RHTO_07596, Cofilin, Rhodotorula toruloides

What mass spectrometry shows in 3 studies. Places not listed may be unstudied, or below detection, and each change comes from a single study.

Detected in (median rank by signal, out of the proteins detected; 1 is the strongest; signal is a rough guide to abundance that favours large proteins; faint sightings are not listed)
  cultured cells	#160 of 2800 (3 studies, 150 to 700)

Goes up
  Rhodotorula toruloides CBS 14 cells grown in batch bioreactor cultures under nitrogen limitation | xylose vs glucose as sole carbon source | 1.9× (n=3)
  Rhodotorula toruloides cells grown on xylose in batch bioreactors | 120 h stationary phase vs 48 h exponential phase | 1.6× (n=3)
  Rhodotorula toruloides cells grown on xylose in batch bioreactors | 168 h late stationary phase vs 48 h exponential phase | 1.5× (n=3)